**Protein abundance in cultured human Jurkat T-leukemia cells (rows 1–282 of 6503)**

Jurkat is a catalogue cell line derived from human T-cell acute lymphoblastic leukemia and is widely used as a model of T-cell signalling. Whole-cell lysates of uninfected cultured cells were analysed to serve as a reference for the vesicle fractions collected from the same cultures.

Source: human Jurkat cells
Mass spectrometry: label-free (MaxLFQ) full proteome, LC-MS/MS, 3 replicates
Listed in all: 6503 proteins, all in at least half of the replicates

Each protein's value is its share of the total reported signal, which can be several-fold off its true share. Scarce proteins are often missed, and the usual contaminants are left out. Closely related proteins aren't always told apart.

1. ACTB Actin, cytoplasmic 1 [15000 ppm]
2. HSP90AA1 Heat shock protein HSP 90-alpha [12000 ppm]
3. GAPDH Glyceraldehyde-3-phosphate dehydrogenase [11000 ppm]
4. H4C1 Histone H4 [11000 ppm]
5. H2BC4/H2BC12L/H2BC12 Histone H2B type 1-C/E/F/G/I [10000 ppm]
6. HSPA8 Heat shock cognate 71 kDa protein [10000 ppm]
7. ENO1 Alpha-enolase [9200 ppm]
8. PGK1 Phosphoglycerate kinase 1 [8400 ppm]
9. HSPD1 60 kDa heat shock protein, mitochondrial [8200 ppm]
10. NCL Nucleolin [7200 ppm]
11. VIM Vimentin [7000 ppm]
12. EEF1A1/EEF1A1P5 Elongation factor 1-alpha 1 [6900 ppm]
13. LCP1 Plastin-2 [6800 ppm]
14. TUBA1B Tubulin alpha-1B chain [6700 ppm]
15. PKM Pyruvate kinase PKM [6600 ppm]
16. H1-2 Histone H1.2 [6300 ppm]
17. TUBB Tubulin beta chain [6200 ppm]
18. MYH9 Myosin-9 [6000 ppm]
19. LDHA L-lactate dehydrogenase A chain [5900 ppm]
20. H3C15 Histone H3.2 [5400 ppm]
21. ALDOA Fructose-bisphosphate aldolase A [5200 ppm]
22. LDHB L-lactate dehydrogenase B chain [5100 ppm]
23. HNRNPA2B1 Heterogeneous nuclear ribonucleoproteins A2/B1 [5000 ppm]
24. TPI1 Triosephosphate isomerase [4800 ppm]
25. HSP90AB1 Heat shock protein HSP 90-beta [4800 ppm]
26. MSN Moesin [4700 ppm]
27. CFL1 Cofilin-1 [4600 ppm]
28. NPM1 Nucleophosmin [4600 ppm]
29. H2AX/H2AC1 Histone H2AX [4500 ppm]
30. PRDX1 Peroxiredoxin-1 [4300 ppm]
31. CCT8 T-complex protein 1 subunit theta [4100 ppm]
32. PFN1 Profilin-1 [4000 ppm]
33. YWHAE 14-3-3 protein epsilon [3900 ppm]
34. CALR Calreticulin [3900 ppm]
35. PPIA Peptidyl-prolyl cis-trans isomerase A [3900 ppm]
36. HSPE1 10 kDa heat shock protein, mitochondrial [3700 ppm]
37. EEF2 Elongation factor 2 [3700 ppm]
38. STIP1 Stress-induced-phosphoprotein 1 [3500 ppm]
39. CCT2 T-complex protein 1 subunit beta [3500 ppm]
40. HNRNPM Heterogeneous nuclear ribonucleoprotein M [3400 ppm]
41. LMNB1 Lamin-B1 [3400 ppm]
42. HNRNPK Heterogeneous nuclear ribonucleoprotein K [3400 ppm]
43. PTMA Prothymosin alpha [3300 ppm]
44. HNRNPA1 Heterogeneous nuclear ribonucleoprotein A1 [3200 ppm]
45. HSPA9 Stress-70 protein, mitochondrial [3000 ppm]
46. HNRNPU Heterogeneous nuclear ribonucleoprotein U [3000 ppm]
47. TKT Transketolase [2900 ppm]
48. CCT4 T-complex protein 1 subunit delta [2900 ppm]
49. YWHAZ 14-3-3 protein zeta/delta [2900 ppm]
50. HNRNPC Heterogeneous nuclear ribonucleoproteins C1/C2 [2800 ppm]
51. EIF4A1 Eukaryotic initiation factor 4A-I [2700 ppm]
52. CCT5 T-complex protein 1 subunit epsilon [2700 ppm]
53. TCP1 T-complex protein 1 subunit alpha [2700 ppm]
54. GPI Glucose-6-phosphate isomerase [2700 ppm]
55. ATP5F1A ATP synthase F(1) complex subunit alpha, mitochondrial [2600 ppm]
56. ATP5F1B ATP synthase F(1) complex subunit beta, mitochondrial [2500 ppm]
57. ARHGDIB Rho GDP-dissociation inhibitor 2 [2500 ppm]
58. RPS3A Small ribosomal subunit protein eS1 [2500 ppm]
59. CCT6A T-complex protein 1 subunit zeta [2500 ppm]
60. TPM3 Tropomyosin alpha-3 chain [2500 ppm]
61. CCT3 T-complex protein 1 subunit gamma [2400 ppm]
62. RAN GTP-binding nuclear protein Ran [2400 ppm]
63. STMN1 Stathmin [2400 ppm]
64. ADA Adenosine deaminase [2300 ppm]
65. XRCC5 X-ray repair cross-complementing protein 5 [2300 ppm]
66. RPS27A/UBA52/UBB/… Ubiquitin-ribosomal protein eS31 fusion protein [2200 ppm]
67. RACK1 Small ribosomal subunit protein RACK1 [2200 ppm]
68. SPTAN1 Spectrin alpha chain, non-erythrocytic 1 [2200 ppm]
69. TLN1 Talin-1 [2200 ppm]
70. DYNC1H1 Cytoplasmic dynein 1 heavy chain 1 [2200 ppm]
71. UBA1 Ubiquitin-like modifier-activating enzyme 1 [2200 ppm]
72. CCT7 T-complex protein 1 subunit eta [2200 ppm]
73. PHGDH D-3-phosphoglycerate dehydrogenase [2100 ppm]
74. H1-5 Histone H1.5 [2100 ppm]
75. CLTC Clathrin heavy chain 1 [2100 ppm]
76. TMSB4X Thymosin beta-4 [2000 ppm]
77. HNRNPH1 Heterogeneous nuclear ribonucleoprotein H [2000 ppm]
78. ACLY ATP-citrate synthase [2000 ppm]
79. MDH2 Malate dehydrogenase, mitochondrial [2000 ppm]
80. PAICS Bifunctional phosphoribosylaminoimidazole carboxylase/phosphoribosylaminoimidazole succinocarboxamide synthetase [1900 ppm]
81. NME2/NME2P1 Nucleoside diphosphate kinase B [1900 ppm]
82. SPTBN1 Spectrin beta chain, non-erythrocytic 1 [1900 ppm]
83. TXN Thioredoxin [1900 ppm]
84. WDR1 WD repeat-containing protein 1 [1800 ppm]
85. RPL3 Large ribosomal subunit protein uL3 [1800 ppm]
86. ATIC Bifunctional purine biosynthesis protein ATIC [1800 ppm]
87. FKBP4 Peptidyl-prolyl cis-trans isomerase FKBP4 [1800 ppm]
88. RPS4X Small ribosomal subunit protein eS4, X isoform [1800 ppm]
89. EIF5A/EIF5AL1 Eukaryotic translation initiation factor 5A-1 [1800 ppm]
90. PCNA Proliferating cell nuclear antigen [1800 ppm]
91. RPS3 Small ribosomal subunit protein uS3 [1800 ppm]
92. MTHFD1 C-1-tetrahydrofolate synthase, cytoplasmic [1800 ppm]
93. ANXA6 Annexin A6 [1800 ppm]
94. XRCC6 X-ray repair cross-complementing protein 6 [1800 ppm]
95. PA2G4 Proliferation-associated protein 2G4 [1800 ppm]
96. DHX9 ATP-dependent RNA helicase A [1700 ppm]
97. HSP90B1 Endoplasmin [1700 ppm]
98. TALDO1 Transaldolase [1700 ppm]
99. HNRNPD Heterogeneous nuclear ribonucleoprotein D0 [1700 ppm]
100. FABP5 Fatty acid-binding protein 5 [1700 ppm]
101. HSPA5 Endoplasmic reticulum chaperone BiP [1700 ppm]
102. DDX5 Probable ATP-dependent RNA helicase DDX5 [1700 ppm]
103. EEF1G Elongation factor 1-gamma [1700 ppm]
104. RPLP2 Large ribosomal subunit protein P2 [1700 ppm]
105. RPS2 Small ribosomal subunit protein uS5 [1600 ppm]
106. HNRNPL Heterogeneous nuclear ribonucleoprotein L [1600 ppm]
107. RPS18 Small ribosomal subunit protein uS13 [1600 ppm]
108. RPS19 Small ribosomal subunit protein eS19 [1600 ppm]
109. GDI2 Rab GDP dissociation inhibitor beta [1600 ppm]
110. HSPA4 Heat shock 70 kDa protein 4 [1600 ppm]
111. P4HB Protein disulfide-isomerase [1600 ppm]
112. RPL6 Large ribosomal subunit protein eL6 [1600 ppm]
113. SLC25A6 ADP/ATP translocase 3 [1600 ppm]
114. PCBP1 Poly(rC)-binding protein 1 [1600 ppm]
115. PGAM1 Phosphoglycerate mutase 1 [1600 ppm]
116. MCM3 DNA replication licensing factor MCM3 [1500 ppm]
117. CALM3/CALM2/CALM1 Calmodulin-3 [1500 ppm]
118. RPL13 Large ribosomal subunit protein eL13 [1500 ppm]
119. GSTP1 Glutathione S-transferase P [1500 ppm]
120. PGD 6-phosphogluconate dehydrogenase, decarboxylating [1500 ppm]
121. PRKDC DNA-dependent protein kinase catalytic subunit [1500 ppm]
122. RPL4 Large ribosomal subunit protein uL4 [1500 ppm]
123. MDH1 Malate dehydrogenase, cytoplasmic [1500 ppm]
124. MCM6 DNA replication licensing factor MCM6 [1500 ppm]
125. CORO1A Coronin-1A [1500 ppm]
126. SUPT16H FACT complex subunit SPT16 [1500 ppm]
127. SFPQ Splicing factor, proline- and glutamine-rich [1400 ppm]
128. HNRNPR Heterogeneous nuclear ribonucleoprotein R [1400 ppm]
129. SOD1 Superoxide dismutase [Cu-Zn] [1400 ppm]
130. TRIM28 Transcription intermediary factor 1-beta [1400 ppm]
131. NUDC Nuclear migration protein nudC [1400 ppm]
132. IFI16 Gamma-interferon-inducible protein 16 [1400 ppm]
133. RPL8 Large ribosomal subunit protein uL2 [1400 ppm]
134. PTBP1 Polypyrimidine tract-binding protein 1 [1400 ppm]
135. SERBP1 SERPINE1 mRNA-binding protein 1 [1400 ppm]
136. H2AC20/H2AC18 Histone H2A type 2-C [1400 ppm]
137. PDIA3 Protein disulfide-isomerase A3 [1400 ppm]
138. RPS8 Small ribosomal subunit protein eS8 [1400 ppm]
139. NASP Nuclear autoantigenic sperm protein [1300 ppm]
140. HMGB1/HMGB1P1 High mobility group protein B1 [1300 ppm]
141. IMPDH2 Inosine-5'-monophosphate dehydrogenase 2 [1300 ppm]
142. RPL7A Large ribosomal subunit protein eL8 [1300 ppm]
143. HNRNPA3 Heterogeneous nuclear ribonucleoprotein A3 [1300 ppm]
144. RPS9 Small ribosomal subunit protein uS4 [1300 ppm]
145. RPL7 Large ribosomal subunit protein uL30 [1300 ppm]
146. ETFA Electron transfer flavoprotein subunit alpha, mitochondrial [1200 ppm]
147. KHSRP Far upstream element-binding protein 2 [1200 ppm]
148. CAP1 Adenylyl cyclase-associated protein 1 [1200 ppm]
149. YWHAQ 14-3-3 protein theta [1200 ppm]
150. RPL5 Large ribosomal subunit protein uL18 [1200 ppm]
151. RPS7 Small ribosomal subunit protein eS7 [1200 ppm]
152. TAGLN2 Transgelin-2 [1200 ppm]
153. NONO Non-POU domain-containing octamer-binding protein [1200 ppm]
154. RPS6 Small ribosomal subunit protein eS6 [1200 ppm]
155. ST13 Hsc70-interacting protein [1200 ppm]
156. RBMX RNA-binding motif protein, X chromosome [1200 ppm]
157. RPLP0/RPLP0P6 Large ribosomal subunit protein uL10 [1200 ppm]
158. FLNB Filamin-B [1200 ppm]
159. RBBP7 Histone-binding protein RBBP7 [1200 ppm]
160. PARP1 Poly [ADP-ribose] polymerase 1 [1200 ppm]
161. AARS1 Alanine--tRNA ligase, cytoplasmic [1100 ppm]
162. MCM7 DNA replication licensing factor MCM7 [1100 ppm]
163. VDAC1 Non-selective voltage-gated ion channel VDAC1 [1100 ppm]
164. YWHAB 14-3-3 protein beta/alpha [1100 ppm]
165. MATR3 Matrin-3 [1100 ppm]
166. YBX1 Y-box-binding protein 1 [1100 ppm]
167. CSE1L Exportin-2 [1100 ppm]
168. PABPC1/PABPC3 Polyadenylate-binding protein 1 [1100 ppm]
169. FASN Fatty acid synthase [1100 ppm]
170. CANX Calnexin [1100 ppm]
171. KPNB1 Importin subunit beta-1 [1100 ppm]
172. NUMA1 Nuclear mitotic apparatus protein 1 [1100 ppm]
173. PRDX2 Peroxiredoxin-2 [1100 ppm]
174. RPSA Small ribosomal subunit protein uS2 [1100 ppm]
175. CACYBP Calcyclin-binding protein [1100 ppm]
176. ANP32A Acidic leucine-rich nuclear phosphoprotein 32 family member A [1100 ppm]
177. DDX21 Nucleolar RNA helicase 2 [1100 ppm]
178. AHCY Adenosylhomocysteinase [1100 ppm]
179. EPRS1 Bifunctional glutamate/proline--tRNA ligase [1000 ppm]
180. MCM5 DNA replication licensing factor MCM5 [1000 ppm]
181. FDPS Farnesyl pyrophosphate synthase [1000 ppm]
182. RPL26 Large ribosomal subunit protein uL24 [1000 ppm]
183. PARK7 Parkinson disease protein 7 [1000 ppm]
184. LRPPRC Leucine-rich PPR motif-containing protein, mitochondrial [1000 ppm]
185. PFKP ATP-dependent 6-phosphofructokinase, platelet type [1000 ppm]
186. EIF3A Eukaryotic translation initiation factor 3 subunit A [1000 ppm]
187. DARS1 Aspartate--tRNA ligase, cytoplasmic [1000 ppm]
188. ANXA2 Annexin A2 [1000 ppm]
189. MACROH2A1 Core histone macro-H2A.1 [1000 ppm]
190. ANXA1 Annexin A1 [1000 ppm]
191. TOP2A DNA topoisomerase 2-alpha [1000 ppm]
192. TMPO Lamina-associated polypeptide 2, isoform alpha [990 ppm]
193. MCM4 DNA replication licensing factor MCM4 [980 ppm]
194. RPS12 Small ribosomal subunit protein eS12 [970 ppm]
195. HMGB2 High mobility group protein B2 [960 ppm]
196. SET/SETSIP Protein SET [960 ppm]
197. SNRNP200 U5 small nuclear ribonucleoprotein 200 kDa helicase [950 ppm]
198. DDX39B Spliceosome RNA helicase DDX39B [950 ppm]
199. RPN1 Dolichyl-diphosphooligosaccharide--protein glycosyltransferase subunit 1 [950 ppm]
200. SF3B1 Splicing factor 3B subunit 1 [940 ppm]
201. IDH2 Isocitrate dehydrogenase [NADP], mitochondrial [940 ppm]
202. PRPF8 Pre-mRNA-processing-splicing factor 8 [940 ppm]
203. MCM2 DNA replication licensing factor MCM2 [940 ppm]
204. RPL17 Large ribosomal subunit protein uL22 [930 ppm]
205. SHMT2 Serine hydroxymethyltransferase, mitochondrial [930 ppm]
206. VCP Transitional endoplasmic reticulum ATPase [930 ppm]
207. RPL10A Large ribosomal subunit protein uL1 [920 ppm]
208. YWHAG 14-3-3 protein gamma [920 ppm]
209. MYH10 Myosin-10 [920 ppm]
210. ILF3 Interleukin enhancer-binding factor 3 [920 ppm]
211. PDIA4 Protein disulfide-isomerase A4 [920 ppm]
212. CAPG Macrophage-capping protein [910 ppm]
213. RPS11 Small ribosomal subunit protein uS17 [900 ppm]
214. SND1 Staphylococcal nuclease domain-containing protein 1 [900 ppm]
215. YARS1 Tyrosine--tRNA ligase, cytoplasmic [900 ppm]
216. PSMA1 Proteasome subunit alpha type-1 [890 ppm]
217. ACTN4 Alpha-actinin-4 [890 ppm]
218. CAPZB F-actin-capping protein subunit beta [890 ppm]
219. PPP2R1A Serine/threonine-protein phosphatase 2A 65 kDa regulatory subunit A alpha isoform [880 ppm]
220. IMMT MICOS complex subunit MIC60 [870 ppm]
221. RPL18A Large ribosomal subunit protein eL20 [870 ppm]
222. DHX15 ATP-dependent RNA helicase DHX15 [870 ppm]
223. EEF1D Elongation factor 1-delta [860 ppm]
224. HNRNPA0 Heterogeneous nuclear ribonucleoprotein A0 [860 ppm]
225. RPS10 Small ribosomal subunit protein eS10 [860 ppm]
226. RPS5 Small ribosomal subunit protein uS7 [860 ppm]
227. H2BC21/H2BC3/H2BC17/… Histone H2B type 2-E [860 ppm]
228. CAND1 Cullin-associated NEDD8-dissociated protein 1 [850 ppm]
229. RPL15 Large ribosomal subunit protein eL15 [850 ppm]
230. MKI67 Proliferation marker protein Ki-67 [850 ppm]
231. DUT Deoxyuridine 5'-triphosphate nucleotidohydrolase, mitochondrial [840 ppm]
232. TUFM Elongation factor Tu, mitochondrial [840 ppm]
233. PSMA6 Proteasome subunit alpha type-6 [830 ppm]
234. ADH5 Alcohol dehydrogenase class-3 [830 ppm]
235. TUBB4B Tubulin beta-4B chain [830 ppm]
236. PTGES3 Prostaglandin E synthase 3 [830 ppm]
237. DDB1 DNA damage-binding protein 1 [820 ppm]
238. SF3B3 Splicing factor 3B subunit 3 [820 ppm]
239. FH Fumarate hydratase, mitochondrial [820 ppm]
240. RPL11 Large ribosomal subunit protein uL5 [820 ppm]
241. RPS21 Small ribosomal subunit protein eS21 [810 ppm]
242. GANAB Neutral alpha-glucosidase AB [810 ppm]
243. PSMA7 Proteasome subunit alpha type-7 [810 ppm]
244. PSMA5 Proteasome subunit alpha type-5 [790 ppm]
245. ECH1 Delta(3,5)-Delta(2,4)-dienoyl-CoA isomerase, mitochondrial [790 ppm]
246. VDAC2 Non-selective voltage-gated ion channel VDAC2 [790 ppm]
247. RPL31 Large ribosomal subunit protein eL31 [780 ppm]
248. PRPF19 Pre-mRNA-processing factor 19 [780 ppm]
249. GOT2 Aspartate aminotransferase, mitochondrial [780 ppm]
250. SEPTIN7 Septin-7 [780 ppm]
251. IARS1 Isoleucine--tRNA ligase, cytoplasmic [780 ppm]
252. RPL23 Large ribosomal subunit protein uL14 [780 ppm]
253. SEPTIN9 Septin-9 [770 ppm]
254. RPL18 Large ribosomal subunit protein eL18 [770 ppm]
255. RCC2 Protein RCC2 [770 ppm]
256. CKAP5 Cytoskeleton-associated protein 5 [770 ppm]
257. RPS14 Small ribosomal subunit protein uS11 [760 ppm]
258. RAB11B Ras-related protein Rab-11B [760 ppm]
259. IPO5 Importin-5 [760 ppm]
260. PSME1 Proteasome activator complex subunit 1 [760 ppm]
261. ACTC1 Actin, alpha cardiac muscle 1 [760 ppm]
262. RPS17 Small ribosomal subunit protein eS17 [750 ppm]
263. PRDX3 Thioredoxin-dependent peroxide reductase, mitochondrial [750 ppm]
264. SSB Lupus La protein [750 ppm]
265. IQGAP1 Ras GTPase-activating-like protein IQGAP1 [750 ppm]
266. EEF1B2 Elongation factor 1-beta [750 ppm]
267. RPS15A Small ribosomal subunit protein uS8 [740 ppm]
268. MIF Macrophage migration inhibitory factor [740 ppm]
269. C1QBP Complement component 1 Q subcomponent-binding protein, mitochondrial [740 ppm]
270. DDX3X ATP-dependent RNA helicase DDX3X [740 ppm]
271. BANF1 Barrier-to-autointegration factor [740 ppm]
272. RANBP1 Ran-specific GTPase-activating protein [730 ppm]
273. ACAT2 Acetyl-CoA acetyltransferase, cytosolic [730 ppm]
274. RAP1B/RAP1BL Ras-related protein Rap-1b [730 ppm]
275. NOP56 Nucleolar protein 56 [730 ppm]
276. RPS25 Small ribosomal subunit protein eS25 [720 ppm]
277. RPL28 Large ribosomal subunit protein eL28 [720 ppm]
278. LARS1 Leucine--tRNA ligase, cytoplasmic [720 ppm]
279. PSMA3 Proteasome subunit alpha type-3 [720 ppm]
280. SRSF1 Serine/arginine-rich splicing factor 1 [710 ppm]
281. RTCB RNA-splicing ligase RtcB homolog [710 ppm]
282. RPL12 Large ribosomal subunit protein uL11 [710 ppm]

The top ranks hold the usual abundant cellular proteins: actin, chaperones, glycolytic enzymes, histones and hnRNPs. Nuclear proteins such as nucleolin, nucleophosmin and lamin-B1 are well represented, as expected for an intact whole-cell lysate.